== Arabidopsis thaliana HSP23.6 (23.6 kDa heat shock protein, mitochondrial) ==

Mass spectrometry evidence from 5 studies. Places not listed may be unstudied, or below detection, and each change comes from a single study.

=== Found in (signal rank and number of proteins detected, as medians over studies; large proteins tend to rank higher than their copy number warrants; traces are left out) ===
seed [#2000 of 7800 (1 study)]
seedling [#4200 of 6100 (1 study)]

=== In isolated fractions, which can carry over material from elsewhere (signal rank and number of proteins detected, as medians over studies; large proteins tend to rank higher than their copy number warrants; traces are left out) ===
seed, monosomes [#760 of 6300 (1 study)]

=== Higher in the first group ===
rosette leaves of Arabidopsis thaliana accession Landsberg erecta plants grown under long days, non-aqueous fractionation gradients summed | high light plus heat vs normal conditions, both sampled at 18:00 | quantified only in Ler 18:00 high light (n=3)
seeds of Arabidopsis thaliana accession Cvi-0 | imbibed (48 h) vs after-ripened seeds, monosomal fraction | 4.6-fold (n=3)
seeds of Arabidopsis thaliana accession Cvi-0 vs seeds of Arabidopsis thaliana accession Col-0 | Cvi-0 vs Col-0, imbibed seeds, monosomal fraction | 9.5-fold (n=3)
seeds of Arabidopsis thaliana accession Cvi-0 vs seeds of Arabidopsis thaliana accession Col-0 | Cvi-0 vs Col-0, imbibed seeds, polysomal fraction | 17-fold (n=3)
wild-type Arabidopsis thaliana seedlings | heat acclimation (37 °C, 4.5 h) vs control 22 °C, wild type | 7.2-fold (n=3)
rof1 rof2 double mutant Arabidopsis thaliana seedlings | heat acclimation (37 °C, 4.5 h) vs control 22 °C, rof1 rof2 double mutant | quantified only in double heat (n=3)

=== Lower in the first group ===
seeds of Arabidopsis thaliana accession Col-0 | imbibed (48 h) vs after-ripened seeds, monosomal fraction | 7.2-fold (n=3)
seeds of Arabidopsis thaliana accession Col-0 | imbibed (48 h) vs freshly harvested seeds, polysomal fraction | 4.3-fold (n=3)